**Arabidopsis thaliana Peroxygenase 1 (PXG1) [O81270]**

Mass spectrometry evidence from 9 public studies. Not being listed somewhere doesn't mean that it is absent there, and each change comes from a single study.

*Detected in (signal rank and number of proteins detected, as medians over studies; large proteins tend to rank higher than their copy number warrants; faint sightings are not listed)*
• dry seed | no. 57 of 2800 (1 study)
• seed | no. 68 of 1400 (3 studies, 24 to 120)

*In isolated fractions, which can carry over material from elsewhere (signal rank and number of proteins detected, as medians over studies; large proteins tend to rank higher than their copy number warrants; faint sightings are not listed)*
• seed, polysomes | no. 36 of 5300 (1 study)
• seed, monosomes | no. 42 of 6300 (1 study)

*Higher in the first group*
• Cvi-0 vs Col-0, imbibed seeds, monosomal fraction [seeds of Arabidopsis thaliana accession Cvi-0 vs seeds of Arabidopsis thaliana accession Col-0]: 7.9-fold (n=3)
• rof1 rof2 double mutant vs wild type, both at 22 °C [rof1 rof2 double mutant Arabidopsis thaliana seedlings vs wild-type Arabidopsis thaliana seedlings]: 8.3-fold (n=3)

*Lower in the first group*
• YFP-AFP2 overexpression vs dwa1 dwa2 double mutant, both in dwa1 dwa2 background [dry seeds of Arabidopsis thaliana]: 1.7-fold (n=3)
• 48 h vs 26 h after imbibition [seeds of Arabidopsis thaliana Col-0]: 2.9-fold (n=3)
• 72 h vs 48 h after imbibition [seeds of Arabidopsis thaliana Col-0]: 32-fold (n=3)
• imbibed (48 h) vs freshly harvested seeds, polysomal fraction [seeds of Arabidopsis thaliana accession Col-0]: 4.2-fold (n=3)
• heterozygous uS10c deletion vs wild type [3-day-old Arabidopsis thaliana seedlings]: 3.1-fold (n=3)

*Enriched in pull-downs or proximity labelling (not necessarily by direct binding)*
• 3HA-FBW2 pull-down vs Col-0 control [anti-HA immunoprecipitates from Arabidopsis thaliana seedlings]: quantified only in FBW2 bait (n=4)
• ACINUS-TurboID vs TurboID-YFP control [streptavidin pull-downs from 10-day-old Arabidopsis thaliana seedlings]: quantified only in ACINUS-TurboID (n=3)